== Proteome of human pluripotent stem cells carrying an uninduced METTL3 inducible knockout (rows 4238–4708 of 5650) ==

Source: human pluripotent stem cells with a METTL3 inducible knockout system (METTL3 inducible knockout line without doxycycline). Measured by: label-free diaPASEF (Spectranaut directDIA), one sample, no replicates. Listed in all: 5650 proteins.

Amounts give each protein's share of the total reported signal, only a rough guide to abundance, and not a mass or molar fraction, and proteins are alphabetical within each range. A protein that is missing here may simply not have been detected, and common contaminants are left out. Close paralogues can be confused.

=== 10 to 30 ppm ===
gene	name
ABCC1	Multidrug resistance-associated protein 1
ABHD14B	Putative protein-lysine deacylase ABHD14B
ACAP2	Arf-GAP with coiled-coil, ANK repeat and PH domain-containing protein 2
AGPAT5	1-acyl-sn-glycerol-3-phosphate acyltransferase epsilon
AKAP13	A-kinase anchor protein 13
AKR1B15	Aldo-keto reductase family 1 member B15
AKT2	RAC-beta serine/threonine-protein kinase
ALG1	Chitobiosyldiphosphodolichol beta-mannosyltransferase
ALG5	Dolichyl-phosphate beta-glucosyltransferase
ALG6	Dolichyl pyrophosphate Man9GlcNAc2 alpha-1,3-glucosyltransferase
ALKBH8	tRNA (carboxymethyluridine(34)-5-O)-methyltransferase ALKBH8
ALS2	Alsin
AMDHD2	N-acetylglucosamine-6-phosphate deacetylase
AMOTL2	Angiomotin-like protein 2
AMT	Aminomethyltransferase, mitochondrial
ANAPC10	Anaphase-promoting complex subunit 10
AP1S1	AP-1 complex subunit sigma-1A
AP3M2	AP-3 complex subunit mu-2
APBB1	Amyloid beta precursor protein binding family B member 1
APH1A	Gamma-secretase subunit APH-1A
APPL1	DCC-interacting protein 13-alpha
ARFGAP3	ADP-ribosylation factor GTPase-activating protein 3
ARFIP2	Arfaptin-2
ARHGEF40	Rho guanine nucleotide exchange factor 40
ARHGEF5	Rho guanine nucleotide exchange factor 5
ARMC10	Armadillo repeat-containing protein 10
ARMCX2	Armadillo repeat-containing X-linked protein 2
AS3MT	Arsenite methyltransferase
ASF1A	Histone chaperone ASF1A
ASPSCR1	Tether containing UBX domain for GLUT4
ASRGL1	Isoaspartyl peptidase/L-asparaginase
ATF7	Cyclic AMP-dependent transcription factor ATF-7
ATG101	Autophagy-related protein 101
ATG7	Ubiquitin-like modifier-activating enzyme ATG7
ATRN	Attractin
AUH	Methylglutaconyl-CoA hydratase, mitochondrial
AXIN1	Axin-1
BCAT2	Branched-chain-amino-acid aminotransferase, mitochondrial
BCL9L	B-cell CLL/lymphoma 9-like protein
BCR	Breakpoint cluster region protein
BECN1	Beclin-1
BET1L	BET1-like protein
BICD1	Protein bicaudal D homolog 1
BICD2	Protein bicaudal D homolog 2
BID	BH3-interacting domain death agonist
BLOC1S2	Biogenesis of lysosome-related organelles complex 1 subunit 2
BLOC1S3	Biogenesis of lysosome-related organelles complex 1 subunit 3
BLTP3A	Bridge-like lipid transfer protein family member 3A
BMP2K	BMP-2-inducible protein kinase
BOD1	Biorientation of chromosomes in cell division protein 1
BRAP	BRCA1-associated protein
BRD7	Bromodomain-containing protein 7
BRD8	Bromodomain-containing protein 8
C12orf57	Protein C10
C2orf49	Ashwin
C8orf82	UPF0598 protein C8orf82
CAPN6	Calpain-6
CAT	Catalase
CCDC86	Coiled-coil domain-containing protein 86
CCDC88A	Girdin
CCDC9	Coiled-coil domain-containing protein 9
CCDC90B	Coiled-coil domain-containing protein 90B, mitochondrial
CCNA2	Cyclin-A2
CCNH	Cyclin-H
CCNL1	Cyclin-L1
CCNT1	Cyclin-T1
CDA	Cytidine deaminase
CDC7	Cell division cycle 7-related protein kinase
CDK8/CDK19	Cyclin-dependent kinase 8
CENPQ	Centromere protein Q
CENPU	Centromere protein U
CENPX	Centromere protein X
CEP85	Centrosomal protein of 85 kDa
CGNL1	Cingulin-like protein 1
CHCHD5	Coiled-coil-helix-coiled-coil-helix domain-containing protein 5
CHRAC1	Chromatin accessibility complex protein 1
CHTF18	Chromosome transmission fidelity protein 18 homolog
CIP2A	Protein CIP2A
CLCN5	H(+)/Cl(-) exchange transporter 5
CMC4	Cx9C motif-containing protein 4
CNN1	Calponin-1
CNOT8	CCR4-NOT transcription complex subunit 8
COA5	Cytochrome c oxidase assembly factor 5
COG6	Conserved oligomeric Golgi complex subunit 6
COMMD9	COMM domain-containing protein 9
COMTD1	Catechol O-methyltransferase domain-containing protein 1
COQ8B	Atypical kinase COQ8B, mitochondrial
CORO1A	Coronin-1A
CORO7	Coronin-7
COX18	Cytochrome c oxidase assembly protein COX18, mitochondrial
COX7A2L	Cytochrome c oxidase subunit 7A2-like, mitochondrial
CPT1A	Carnitine O-palmitoyltransferase 1, liver isoform
CRELD2	Protein disulfide isomerase CRELD2
CROCC	Rootletin
CRTC1	CREB-regulated transcription coactivator 1
CTNNBIP1	Beta-catenin-interacting protein 1
CTU1	Cytoplasmic tRNA 2-thiolation protein 1
CUEDC2	CUE domain-containing protein 2
CXXC1	CXXC-type zinc finger protein 1
DAXX	Death domain-associated protein 6
DCTN5	Dynactin subunit 5
DCTN6	Dynactin subunit 6
DDX19B	ATP-dependent RNA helicase DDX19B
DDX59	Probable ATP-dependent RNA helicase DDX59
DHDDS	Dehydrodolichyl diphosphate synthase complex subunit DHDDS
DHPS	Deoxyhypusine synthase
DHRS1	Dehydrogenase/reductase SDR family member 1
DHTKD1	2-oxoadipate dehydrogenase complex component E1
DIAPH3	Protein diaphanous homolog 3
DMXL1	DmX-like protein 1
DNAJB12	DnaJ homolog subfamily B member 12
DPH2	2-(3-amino-3-carboxypropyl)histidine synthase subunit 2
DPH6	Diphthine--ammonia ligase
DST	Dystonin
DTNBP1	Dysbindin
DUS2	tRNA-dihydrouridine(20) synthase [NAD(P)+]-like
ECT2	Protein ECT2
EDRF1	Erythroid differentiation-related factor 1
EHHADH	Peroxisomal bifunctional enzyme
ELMO2	Engulfment and cell motility protein 2
EPB41L1	Band 4.1-like protein 1
ERAP1	Endoplasmic reticulum aminopeptidase 1
ERCC3	General transcription and DNA repair factor IIH helicase/translocase subunit XPB
ERGIC2	Endoplasmic reticulum-Golgi intermediate compartment protein 2
ERGIC3	Endoplasmic reticulum-Golgi intermediate compartment protein 3
ERICH1	Glutamate-rich protein 1
ESYT2	Extended synaptotagmin-2
ETV3	ETS translocation variant 3
EYA3	Protein phosphatase EYA3
EZH2	Histone-lysine N-methyltransferase EZH2
FAH	Fumarylacetoacetase
FAM124A	Protein FAM124A
FAM177A1	Protein FAM177A1
FAM76B	Protein FAM76B
FAM91A1	Protein FAM91A1
FARP1	FERM, ARHGEF and pleckstrin domain-containing protein 1
FBLN1	Fibulin-1
FBXO28	F-box only protein 28
FBXO7	F-box only protein 7
FHL2	Four and a half LIM domains protein 2
FKRP	Ribitol 5-phosphate transferase FKRP
FNBP1	Formin-binding protein 1
FSAF1	40S small subunit processome assembly factor 1
FUCA2	Plasma alpha-L-fucosidase
GALC	Galactocerebrosidase
GATD1	Glutamine amidotransferase-like class 1 domain-containing protein 1
GCAT	2-amino-3-ketobutyrate coenzyme A ligase, mitochondrial
GCHFR	GTP cyclohydrolase 1 feedback regulatory protein
GDAP1	Ganglioside-induced differentiation-associated protein 1
GDE1	Glycerophosphodiester phosphodiesterase 1
GET1	Guided entry of tail-anchored proteins factor 1
GFM2	Ribosome-releasing factor 2, mitochondrial
GIT2	ARF GTPase-activating protein GIT2
GLE1	mRNA export factor GLE1
GLTP	Glycolipid transfer protein
GMPPA	Mannose-1-phosphate guanylyltransferase regulatory subunit alpha
GNAO1	Guanine nucleotide-binding protein G(o) subunit alpha
GNPAT	Dihydroxyacetone phosphate acyltransferase
GNPTAB	N-acetylglucosamine-1-phosphotransferase subunits alpha/beta
GPAT3	Glycerol-3-phosphate acyltransferase 3
GPRC5B	G-protein coupled receptor family C group 5 member B
GSE1	Genetic suppressor element 1
GSTM4	Glutathione S-transferase Mu 4
GTPBP3	5-taurinomethyluridine-[tRNA] synthase subunit GTPB3, mitochondrial
HAGH	Hydroxyacylglutathione hydrolase, mitochondrial
HAUS2	HAUS augmin-like complex subunit 2
HAUS5	HAUS augmin-like complex subunit 5
HAUS8	HAUS augmin-like complex subunit 8
HDAC3	Histone deacetylase 3
HDDC2	5'-deoxynucleotidase HDDC2
HDDC3	Guanosine-3',5'-bis(diphosphate) 3'-pyrophosphohydrolase MESH1
HEATR5B	HEAT repeat-containing protein 5B
HERC4	Probable E3 ubiquitin-protein ligase HERC4
HIC2	Hypermethylated in cancer 2 protein
HMGCL	Hydroxymethylglutaryl-CoA lyase, mitochondrial
HMMR	Hyaluronan mediated motility receptor
HPS6	BLOC-2 complex member HPS6
HSD17B13	17-beta-hydroxysteroid dehydrogenase 13
HSF1	Heat shock factor protein 1
IFT22	Intraflagellar transport protein 22 homolog
IFT25	Intraflagellar transport protein 25 homolog
ILRUN	Protein ILRUN
INF2	Inverted formin-2
ING5	Inhibitor of growth protein 5
INPP5K	Inositol polyphosphate 5-phosphatase K
INTS10	Integrator complex subunit 10
INTS12	Integrator complex subunit 12
INTS15	Integrator complex subunit 15
INTS6	Integrator complex subunit 6
IQGAP3	Ras GTPase-activating-like protein IQGAP3
IQSEC1	IQ motif and SEC7 domain-containing protein 1
IREB2	Iron-responsive element-binding protein 2
ISCA1	Iron-sulfur cluster assembly 1 homolog, mitochondrial
ITM2C	Integral membrane protein 2C
IVNS1ABP	Influenza virus NS1A-binding protein
JADE1	Protein Jade-1
KANK2	KN motif and ankyrin repeat domain-containing protein 2
KATNA1	Katanin p60 ATPase-containing subunit A1
KHDRBS3	KH domain-containing, RNA-binding, signal transduction-associated protein 3
KIF23	Kinesin-like protein KIF23
KIF3B	Kinesin-like protein KIF3B
KIN	DNA/RNA-binding protein KIN17
KTI12	Protein KTI12 homolog
LENG8	Leukocyte receptor cluster member 8
LLGL2	LLGL scribble cell polarity complex component 2
LMF2	Lipase maturation factor 2
LRRC41	Leucine-rich repeat-containing protein 41
LRRC57	Leucine-rich repeat-containing protein 57
LYRM4	LYR motif-containing protein 4
MAPK7	Mitogen-activated protein kinase 7
MAPKAPK2	MAP kinase-activated protein kinase 2
MARCHF5	E3 ubiquitin-protein ligase MARCHF5
MCRS1	Microspherule protein 1
MECR	Enoyl-[acyl-carrier-protein] reductase, mitochondrial
MED14	Mediator of RNA polymerase II transcription subunit 14
MED17	Mediator of RNA polymerase II transcription subunit 17
MED21	Mediator of RNA polymerase II transcription subunit 21
MED25	Mediator of RNA polymerase II transcription subunit 25
MED30	Mediator of RNA polymerase II transcription subunit 30
MED8	Mediator of RNA polymerase II transcription subunit 8
METTL26	Methyltransferase-like 26
MFGE8	Lactadherin
MICAL1	[F-actin]-monooxygenase MICAL1
MICU1	Calcium uptake protein 1, mitochondrial
MIF4GD	MIF4G domain-containing protein
MLLT11	Protein AF1q
MOCS2	Molybdopterin synthase sulfur carrier subunit
MORC3	MORC family CW-type zinc finger protein 3
MPHOSPH6	M-phase phosphoprotein 6
MRPL30	Large ribosomal subunit protein uL30m
MRPL32	Large ribosomal subunit protein bL32m
MSTO1	Protein misato homolog 1
MTFR1L	Mitochondrial fission regulator 1-like
MTG1	Mitochondrial ribosome-associated GTPase 1
MTM1	Myotubularin
MTMR9	Myotubularin-related protein 9
MVB12A	Multivesicular body subunit 12A
MXRA7	Matrix-remodeling-associated protein 7
MYL9	Myosin regulatory light polypeptide 9
MYO10	Unconventional myosin-X
MYO5A	Unconventional myosin-Va
MZT1	Mitotic-spindle organizing protein 1
MZT2B/MZT2A	Mitotic-spindle organizing protein 2B
NAA40	N-alpha-acetyltransferase 40
NAGLU	Alpha-N-acetylglucosaminidase
NBAS	NBAS subunit of NRZ tethering complex
NCAM1	Neural cell adhesion molecule 1
NCAPD3	Condensin-2 complex subunit D3
NECTIN1	Nectin-1
NEK7	Serine/threonine-protein kinase Nek7
NFKB1	Nuclear factor NF-kappa-B p105 subunit
NISCH	Nischarin
NOMO1	BOS complex subunit NOMO1
NOTCH1	Neurogenic locus notch homolog protein 1
NOTCH2	Neurogenic locus notch homolog protein 2
NOTCH3	Neurogenic locus notch homolog protein 3
NQO1	NAD(P)H dehydrogenase [quinone] 1
NSD2	Histone-lysine N-methyltransferase NSD2
NSL1	Kinetochore-associated protein NSL1 homolog
NUB1	NEDD8 ultimate buster 1
NUF2	Kinetochore protein Nuf2
NUMBL	Numb-like protein
NUS1	Dehydrodolichyl diphosphate synthase complex subunit NUS1
NUSAP1	Nucleolar and spindle-associated protein 1
ODR4	Protein odr-4 homolog
ORC6	Origin recognition complex subunit 6
OTX2	Homeobox protein OTX2
OXSM	3-oxoacyl-[acyl-carrier-protein] synthase, mitochondrial
P2RX4	P2X purinoceptor 4
P3H4	Endoplasmic reticulum protein SC65
PAIP2	Polyadenylate-binding protein-interacting protein 2
PALD1	Paladin
PALM3	Paralemmin-3
PAN2	PAN2-PAN3 deadenylation complex catalytic subunit PAN2
PANK1	Pantothenate kinase 1
PARVA	Alpha-parvin
PBK	Lymphokine-activated killer T-cell-originated protein kinase
PCF11	Pre-mRNA cleavage complex 2 protein Pcf11
PCYT2	Ethanolamine-phosphate cytidylyltransferase
PDCD2	Programmed cell death protein 2
PDLIM7	PDZ and LIM domain protein 7
PEX1	Peroxisomal ATPase PEX1
PEX13	Peroxisomal membrane protein PEX13
PGS1	CDP-diacylglycerol--glycerol-3-phosphate 3-phosphatidyltransferase, mitochondrial
PHC1	Polyhomeotic-like protein 1
PHF14	PHD finger protein 14
PI4K2A	Phosphatidylinositol 4-kinase type 2-alpha
PIAS1	E3 SUMO-protein ligase PIAS1
PIGG	GPI ethanolamine phosphate transferase 2, catalytic subunit
PIP4K2A	Phosphatidylinositol 5-phosphate 4-kinase type-2 alpha
PIP4K2B	Phosphatidylinositol 5-phosphate 4-kinase type-2 beta
PIP4P2	Type 2 phosphatidylinositol 4,5-bisphosphate 4-phosphatase
PIP5K1A	Phosphatidylinositol 4-phosphate 5-kinase type-1 alpha
PIPOX	Peroxisomal sarcosine oxidase
PISD	Phosphatidylserine decarboxylase proenzyme, mitochondrial
PLCD1	1-phosphatidylinositol 4,5-bisphosphate phosphodiesterase delta-1
PLCH1	1-phosphatidylinositol 4,5-bisphosphate phosphodiesterase eta-1
PLD2	Phospholipase D2
PLEKHA7	Pleckstrin homology domain-containing family A member 7
PLEKHF1	Pleckstrin homology domain-containing family F member 1
PLEKHO2	Pleckstrin homology domain-containing family O member 2
PLTP	Phospholipid transfer protein
PLXNB2	Plexin-B2
PMF1	Polyamine-modulated factor 1
PNKP	Bifunctional polynucleotide phosphatase/kinase
POLA2	DNA polymerase alpha subunit B
POLG	DNA polymerase subunit gamma-1
POLR1H	DNA-directed RNA polymerase I subunit RPA12
POLR2I	DNA-directed RNA polymerase II subunit RPB9
POLR3K	DNA-directed RNA polymerase III subunit RPC10
PPIP5K2	Inositol hexakisphosphate and diphosphoinositol-pentakisphosphate kinase 2
PPP1R18	Phostensin
PPP1R9B	Neurabin-2
PPP2R5A	Serine/threonine-protein phosphatase 2A 56 kDa regulatory subunit alpha isoform
PRC1	Protein regulator of cytokinesis 1
PRKAB2	5'-AMP-activated protein kinase subunit beta-2
PRKCQ	Protein kinase C theta type
PRMT7	Protein arginine N-methyltransferase 7
PRMT9	Protein arginine N-methyltransferase 9
PSEN1	Presenilin-1
PTGIS	Prostacyclin synthase
PTPMT1	Phosphatidylglycerophosphatase and protein-tyrosine phosphatase 1
PTPN6	Tyrosine-protein phosphatase non-receptor type 6
PURA	Transcriptional activator protein Pur-alpha
PUS7L	Pseudouridylate synthase PUS7L
RAB12	Ras-related protein Rab-12
RABGEF1	Rab5 GDP/GTP exchange factor
RABGGTA	Geranylgeranyl transferase type-2 subunit alpha
RACGAP1	Rac GTPase-activating protein 1
RAD51	DNA repair protein RAD51 homolog 1
RAP2C	Ras-related protein Rap-2c
RB1CC1	RB1-inducible coiled-coil protein 1
RBBP9	Serine hydrolase RBBP9
RBM4B	RNA-binding protein 4B
RCHY1	RING finger and CHY zinc finger domain-containing protein 1
RELCH	RAB11-binding protein RELCH
RERE	Arginine-glutamic acid dipeptide repeats protein
RETREG2	Reticulophagy regulator 2
RHPN2	Rhophilin-2
RINT1	RAD50-interacting protein 1
RIOK3	Serine/threonine-protein kinase RIO3
RNASEH2B	Ribonuclease H2 subunit B
RNF181	E3 ubiquitin-protein ligase RNF181
RNF214	RING finger protein 214
RNF220	E3 ubiquitin-protein ligase RNF220
RNF40	E3 ubiquitin-protein ligase BRE1B
RPF1	Ribosome production factor 1
RRAGA	Ras-related GTP-binding protein A
RREB1	Ras-responsive element-binding protein 1
RRM2B	Ribonucleoside-diphosphate reductase subunit M2 B
RSRC1	Serine/Arginine-related protein 53
RTN4IP1	NAD(P)H oxidoreductase RTN4IP1, mitochondrial
SAP30	Histone deacetylase complex subunit SAP30
SARDH	Sarcosine dehydrogenase, mitochondrial
SCRN2	Secernin-2
SEC24B	Protein transport protein Sec24B
SELENOO	Protein adenylyltransferase SelO, mitochondrial
SEMA4C	Semaphorin-4C
SFXN2	Sideroflexin-2
SGTB	Small glutamine-rich tetratricopeptide repeat-containing protein beta
SH3BP4	SH3 domain-binding protein 4
SHKBP1	SH3KBP1-binding protein 1
SIKE1	Suppressor of IKBKE 1
SKIC3	Superkiller complex protein 3
SKP2	S-phase kinase-associated protein 2
SLC12A4	Solute carrier family 12 member 4
SLC25A15	Mitochondrial ornithine transporter 1
SLC25A19	Mitochondrial thiamine pyrophosphate carrier
SLC25A32	Solute carrier family 25 member 32
SLC25A36	Solute carrier family 25 member 36
SLC27A3	Long-chain fatty acid transport protein 3
SLC27A4	Long-chain fatty acid transport protein 4
SLC30A1	Proton-coupled zinc antiporter SLC30A1
SLC33A1	Acetyl-coenzyme A transporter 1
SLC35A2	UDP-galactose translocator
SLC39A14	Metal cation symporter ZIP14
SLC9A1	Sodium/hydrogen exchanger 1
SMAD1	Mothers against decapentaplegic homolog 1
SMG5	Nonsense-mediated mRNA decay factor SMG5
SMG9	Nonsense-mediated mRNA decay factor SMG9
SNAPIN	SNARE-associated protein Snapin
SNX1	Sorting nexin-1
SORBS3	Vinexin
SOX15	Transcription factor SOX-15
SPAG5	Sperm-associated antigen 5
SPC24	Kinetochore protein Spc24
SPDL1	Protein Spindly
SPINDOC	Spindlin interactor and repressor of chromatin-binding protein
SRFBP1	Serum response factor-binding protein 1
STK38	Serine/threonine-protein kinase 38
STK38L	Serine/threonine-protein kinase 38-like
STX12	Syntaxin-12
STX16	Syntaxin-16
STXBP1	Syntaxin-binding protein 1
SURF1	Surfeit locus protein 1
SUV39H1	Histone-lysine N-methyltransferase SUV39H1
TACC2	Transforming acidic coiled-coil-containing protein 2
TAF1B	TATA box-binding protein-associated factor RNA polymerase I subunit B
TAF1C	TATA box-binding protein-associated factor RNA polymerase I subunit C
TAF4	Transcription initiation factor TFIID subunit 4
TBC1D5	TBC1 domain family member 5
TBP	TATA-box-binding protein
TEAD4	Transcriptional enhancer factor TEF-3
TEX264	Testis-expressed protein 264
TFAP2C	Transcription factor AP-2 gamma
TFE3	Transcription factor E3
TGOLN2	Trans-Golgi network integral membrane protein 2
THEMIS2	Protein THEMIS2
TIMM17A	Mitochondrial import inner membrane translocase subunit Tim17-A
TIMM17B	Mitochondrial import inner membrane translocase subunit Tim17-B
TM7SF2	Delta(14)-sterol reductase TM7SF2
TMED8	Protein TMED8
TMEM128	Transmembrane protein 128
TMEM63B	Mechanosensitive cation channel TMEM63B
TNPO2	Transportin-2
TNRC6B	Trinucleotide repeat-containing gene 6B protein
TNS3	Tensin-3
TOMM6	Mitochondrial import receptor subunit TOM6 homolog
TOP3A	DNA topoisomerase 3-alpha
TOR3A	Torsin-3A
TRAF2	TNF receptor-associated factor 2
TRAPPC11	Trafficking protein particle complex subunit 11
TRIM2	Tripartite motif-containing protein 2
TRIM47	E3 ubiquitin-protein ligase TRIM47
TRIM65	E3 ubiquitin-protein ligase TRIM65
TRIOBP	TRIO and F-actin-binding protein
TRIP4	Activating signal cointegrator 1
TRMT61A	tRNA (adenine(58)-N(1))-methyltransferase catalytic subunit TRMT61A
TSEN34	tRNA-splicing endonuclease subunit Sen34
TSPAN6	Tetraspanin-6
TSPYL5	Testis-specific Y-encoded-like protein 5
TSR3	18S rRNA aminocarboxypropyltransferase
TUBGCP4	Gamma-tubulin complex component 4
TUT7	Terminal uridylyltransferase 7
UAP1L1	UDP-N-acetylhexosamine pyrophosphorylase-like protein 1
UBL7	Ubiquitin-like protein 7
UBR1	E3 ubiquitin-protein ligase UBR1
UCK1	Uridine-cytidine kinase 1
UCKL1	Uridine-cytidine kinase-like 1
UHRF2	E3 ubiquitin-protein ligase UHRF2
UPRT	Uracil phosphoribosyltransferase homolog
UQCRQ	Cytochrome b-c1 complex subunit 8
USF1	Upstream stimulatory factor 1
UXT	Protein UXT
VEZF1	Vascular endothelial zinc finger 1
VLDLR	Very low-density lipoprotein receptor
VPS39	Vam6/Vps39-like protein
VRK2	Serine/threonine-protein kinase VRK2
VWA5A	von Willebrand factor A domain-containing protein 5A
WAC	WW domain-containing adapter protein with coiled-coil
WASHC1/WASH3P/WASH2P	WASH complex subunit 1
WASHC3	WASH complex subunit 3
WDR4	tRNA (guanine-N(7)-)-methyltransferase non-catalytic subunit WDR4
WDR6	tRNA (34-2'-O)-methyltransferase regulator WDR6
WDR62	WD repeat-containing protein 62
WIPF2	WAS/WASL-interacting protein family member 2
WIPI2	WD repeat domain phosphoinositide-interacting protein 2
XRN1	5'-3' exoribonuclease 1
ZCCHC17	Zinc finger CCHC domain-containing protein 17
ZDHHC17	Palmitoyltransferase ZDHHC17
ZDHHC20	Palmitoyltransferase ZDHHC20
ZMYM1	Zinc finger MYM-type protein 1
ZNF121	Zinc finger protein 121
ZNF143	Zinc finger protein 143
ZNF219	Zinc finger protein 219
ZNF644	Zinc finger protein 644
ZNF691	Zinc finger protein 691
ZNG1B/ZNG1A	Zinc-regulated GTPase metalloprotein activator 1B
ZNHIT3	Zinc finger HIT domain-containing protein 3
ZWILCH	Protein zwilch homolog
ZYG11B	Protein zyg-11 homolog B